Title: CSN6A (COP9 signalosome complex subunit 6a) in Arabidopsis thaliana

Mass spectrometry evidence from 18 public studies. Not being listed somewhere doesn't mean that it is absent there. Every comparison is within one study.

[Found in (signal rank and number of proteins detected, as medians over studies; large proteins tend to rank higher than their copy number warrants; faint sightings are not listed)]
  mature pollen  no. 1200 of 3700 (1 study)
  seedling  no. 2200 of 5800 (5 studies, 1900 to 3700)
  whole plant  no. 2200 of 4900 (3 studies, 1500 to 6600)
  cell suspension culture  no. 2300 of 4800 (1 study)
  root  no. 2700 of 6600 (5 studies, 1900 to 4200)
  shoot  no. 3000 of 6000 (3 studies, 2600 to 3100)
  leaf  no. 2700 of 4300 (1 study)
  seed  no. 3900 of 7800 (1 study)

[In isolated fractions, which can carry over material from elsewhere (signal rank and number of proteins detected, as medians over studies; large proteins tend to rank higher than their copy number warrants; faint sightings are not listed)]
  cell suspension culture, soluble fraction  no. 950 of 6000 (1 study)